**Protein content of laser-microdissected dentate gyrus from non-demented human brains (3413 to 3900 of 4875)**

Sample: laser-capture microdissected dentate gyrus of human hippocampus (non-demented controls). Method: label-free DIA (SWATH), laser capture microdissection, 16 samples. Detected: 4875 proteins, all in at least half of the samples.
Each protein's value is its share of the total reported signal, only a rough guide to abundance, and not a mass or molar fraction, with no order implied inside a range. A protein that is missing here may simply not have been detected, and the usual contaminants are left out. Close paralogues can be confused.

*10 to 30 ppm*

• ABCB8
• ABHD11
• ABRAXAS2
• ACAN
• ACBD6
• ACSF2
• ACSF3
• ACYP1
• ADAM10
• ADCY8
• ADGRL3
• ADRM1
• AKAP12
• ALG11
• ALG9
• ANKRD29
• ANKRD46
• ANXA3
• APBB1
• ARFIP1
• ARHGAP32
• ARHGAP6
• ARHGEF17
• ARL10
• ARMH3
• ARVCF
• ASMTL
• ASPA
• ASPSCR1
• ATG2B
• ATG4B
• ATG9A
• ATL2
• ATP8A2
• AUP1
• BABAM2
• BBS7
• BCAS3
• BMI1
• BNIP3L
• BRIX1
• BTAF1
• BTN3A3
• BZW2
• C19orf12
• C2CD5
• C6orf136
• CACHD1
• CACNA2D3
• CAMSAP3
• CARHSP1
• CARMIL1
• CASD1
• CBARP
• CCDC43
• CCM2
• CDC34
• CDH13
• CDK13
• CDK7
• CDKN2AIP
• CELF5
• CELSR2
• CEND1
• CEP97
• CHD1L
• CHD2
• CHM
• CHUK
• CIAO3
• CLCC1
• CLCN4
• CLDN11
• CLIP3
• CLIP4
• CLPP
• CNOT10
• CNOT3
• CNOT7
• COG1
• COG4
• COL6A1
• COL6A2
• COL6A3
• COMMD3
• COMMD7
• CP
• CTIF
• CTPS2
• CTR9
• CTTNBP2
• CWC22
• CYGB
• DAAM1
• DCAF7
• DCC
• DDHD2
• DDX56
• DECR2
• DHRS11
• DHRS7B
• DHX38
• DIAPH1
• DIP2B
• DIP2C
• DNAJC13
• DNAJC30
• DOCK1
• DPP10
• DUSP23
• DYNC1I2
• EBNA1BP2
• EFR3B
• EGLN1
• EIF1AY/EIF1AX
• EIF4ENIF1
• ELK1
• ELMOD1
• EMG1
• EML2
• ENPP6
• EP300/CREBBP
• ERBIN
• ERC1
• ERLIN1
• ETNPPL
• FAM114A1
• FAM171A1
• FAM171B
• FAM20B
• FBLN1
• FKBP15
• FLAD1
• FLNB
• FNBP4
• FRMD4A
• FSD1L
• FXN
• GALNT18
• GBA2
• GCA
• GCAT
• GEMIN5
• GGA1
• GGA2
• GGPS1
• GIMAP4
• GIT2
• GK
• GMDS
• GMPR
• GNAI3
• GNS
• GPATCH11
• GRM2
• GTF2H2/GTF2H2C
• GTF3C3
• GTF3C5
• GUF1
• HDAC6
• HEATR5B
• HECW2
• HINT2
• HMGCL
• HPF1
• HS2ST1
• HSPG2
• HYI
• ICA1
• IFIT1
• IFIT5
• IGHM
• IKBKB
• ILK
• INPP4B
• IPO8
• IRF2BP1
• ISCA2
• ITCH
• ITGB2
• ITM2B
• ITPR1
• JTB
• KALRN
• KAT7
• KATNB1
• KCNA4
• KCNN3
• KDM1B
• KIAA0319L
• KIFC2
• KLHL26
• LDB2
• LEO1
• LGALS8
• LIMS1
• LMF2
• LMO7
• LPGAT1
• LRRC14
• LRRC7
• LRWD1
• LTN1
• LUZP1
• LYPLA2
• LYSMD2
• MAGED4
• MAN1A2
• MAP2K5
• MAP2K7
• MAPK9
• MAST3
• MCM3AP
• MCTP1
• MDP1
• MED17
• MED23
• METTL13
• MICAL3
• MIOS
• MOCS3
• MORF4L2/MORF4L1
• MOSPD2
• MRPL15
• MRPL37
• MRPS28
• MRPS31
• MRPS35
• MSH3
• MSH6
• MSRA
• MTX3
• MVP
• NBN
• NCOA7
• NCOR2
• NDUFAF6
• NEB
• NELFA
• NELFB
• NEUROD2
• NHLRC2
• NID1
• NID2
• NIFK
• NIP7
• NKIRAS1
• NLGN2
• NLRX1
• NMRAL1
• NOL11
• NOL6
• NPEPL1
• NR2C2
• NRP1
• NTRK3
• NUDT11
• NUP58
• OPHN1
• ORC4
• OSCP1
• OSTF1
• OTUD6B
• OXSM
• PABPC1L2A
• PACS2
• PALS1
• PAPOLA
• PBRM1
• PCDH9
• PCIF1
• PCSK1N
• PDE4DIP
• PDLIM4
• PDS5A
• PDZD8
• PEX16
• PFDN5
• PGAP4
• PHACTR1
• PHAF1
• PHKA1
• PIK3CA
• PIK3R1
• PIK3R2
• PIP4K2A
• PISD
• PKP4
• PLA2G6
• PLCB3
• PLCL2
• PLEKHA1
• PLEKHG5
• PLIN3
• PML
• PMM1
• PNKP
• POFUT1
• POFUT2
• POGLUT1
• POLR2G
• POLR2H
• POLR3C
• POMK
• PPIE
• PPOX
• PPP1R10
• PPP1R12C
• PPP6C
• PREX1
• PRKAB2
• PRP4K
• PRPF38A
• PRRC1
• PRRC2A
• PRRC2B
• PRRC2C
• PRUNE2
• PSMB9
• PTEN
• PTER
• PTP4A2/PTP4A1
• PTPRD
• PTPRG
• PTPRN
• PTPRS
• PTRH2
• PUM3
• PWP2
• RAB11FIP2
• RAB11FIP5
• RAB22A
• RAB24
• RALGAPA1
• RAPGEF4
• RAPGEFL1
• RASGRF1
• RBM15B
• RBM24
• RBM4
• RBM42
• RETREG2
• RETSAT
• RFC4
• RFC5
• RFTN1
• RING1
• RINT1
• RMC1
• RMND5A
• RNASET2
• RNF123
• RPL7L1
• RPRD2
• RRAGA
• RRBP1
• RRM2B
• RRP1
• RRS1
• RTF2
• RTN4RL2
• RWDD1
• SCG2
• SCPEP1
• SCRIB
• SDAD1
• SEC61A2
• SENP3
• SERINC1
• SESTD1
• SFXN4
• SH2B1
• SHMT1
• SIAE
• SIN3A
• SIN3B
• SLC25A10
• SLC25A14
• SLC25A18
• SLC2A5
• SLC33A1
• SLC4A1
• SLC6A15
• SLC7A1
• SLC7A10
• SMCR8
• SMG1
• SNAP29
• SNF8
• SNRNP27
• SNTB2
• SNX17
• SPG21
• SRRM1
• SSU72
• STAM2
• STAMBP
• STAMBPL1
• STAT2
• STAT5B
• STX18
• SUMF2
• SYNJ2BP
• SYNRG
• SYT16
• TAB1
• TACC1
• TANC1
• TANGO2
• TBCK
• TBK1
• TBL2
• TBRG4
• TCF20
• TCOF1
• TCP11L1
• TECPR2
• TERF2
• TFCP2
• TFIP11
• TGFBRAP1
• TGM2
• THOC5
• THOC6
• TKFC
• TMCO1
• TMED5
• TMED8
• TMEM201
• TMEM214
• TMPPE
• TMTC3
• TNS3
• TPMT
• TRAPPC10
• TRAPPC12
• TRAPPC6B
• TRIP11
• TRMT1
• TSC2
• TSPYL1
• TTPAL
• TUBGCP2
• UBE2R2
• UBE4B
• UBR1
• UBR5
• UBXN1
• UBXN4
• UPF3B
• URB2
• USP24
• USP46
• USP8
• UTP18
• UVRAG
• VAMP7
• VMA12
• VPS13D
• VPS41
• WAC
• WASHC2C
• WDR11
• WDR17
• WDR3
• WDR46
• WDR70
• WIPF2
• WNK1
• XAB2
• XPO5
• YEATS2
• YES1
• YME1L1
• YTHDF1
• ZBTB20
• ZC3H4
• ZC3HAV1
• ZC3HC1
• ZCCHC17
• ZFPL1
• ZFYVE1
• ZMIZ1
• ZNF148
• ZNRD2
• ZPR1
• ZRANB2
• ZYG11B